== TCA cycle intermediates and related acids in liver of sedentary male F344 rats ==

These measurements come from the livers of adult male Fischer 344 rats kept sedentary as controls for an 8-week treadmill endurance program. Controls spent 15-minute sessions, five days a week, on a treadmill that did not move. A targeted GC-MS method with isotope-labelled internal standards quantified TCA cycle intermediates alongside lactate, glutamate, aspartate and 2-hydroxyglutarate.

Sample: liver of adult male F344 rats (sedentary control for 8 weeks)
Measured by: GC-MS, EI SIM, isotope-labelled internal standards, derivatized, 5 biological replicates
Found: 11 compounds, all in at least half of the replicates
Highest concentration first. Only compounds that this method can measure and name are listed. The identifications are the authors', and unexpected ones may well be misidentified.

{"rank": 1, "compound": "Lactic acid"}
{"rank": 2, "compound": "Glutamic acid"}
{"rank": 3, "compound": "Aspartic acid"}
{"rank": 4, "compound": "Malic acid"}
{"rank": 5, "compound": "Fumaric acid"}
{"rank": 6, "compound": "Citric acid"}
{"rank": 7, "compound": "Succinic acid"}
{"rank": 8, "compound": "2-Oxoglutaric acid"}
{"rank": 9, "compound": "cis-Aconitic acid"}
{"rank": 10, "compound": "2-Hydroxyglutaric acid"}
{"rank": 11, "compound": "Isocitric acid"}

Lactate is the most abundant compound on this panel, followed by glutamate and aspartate, the amino acids that feed the cycle through transamination. Lactate and succinate are sensitive to delays before tissue freezing, which should be kept in mind. Among the cycle intermediates, malate and fumarate are at much higher levels than citrate, 2-oxoglutarate, cis-aconitate and isocitrate.